## Cricetulus griseus Protein bicaudal D-like 2 (I79_012537)

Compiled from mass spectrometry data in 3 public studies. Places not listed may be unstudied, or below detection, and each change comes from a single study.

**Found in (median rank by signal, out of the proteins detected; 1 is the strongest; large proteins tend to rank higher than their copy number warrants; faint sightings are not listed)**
* CHO-K1GS cells  rank 1900 of 4700 (1 study)
* CHO-K1 cells  rank 2400 of 5000 (2 studies, 1300 to 3400)

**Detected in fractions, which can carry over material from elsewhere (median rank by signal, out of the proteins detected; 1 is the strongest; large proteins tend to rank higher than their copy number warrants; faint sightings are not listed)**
* CHO cells, subcellular fractions pooled  rank 900 of 4600 (1 study)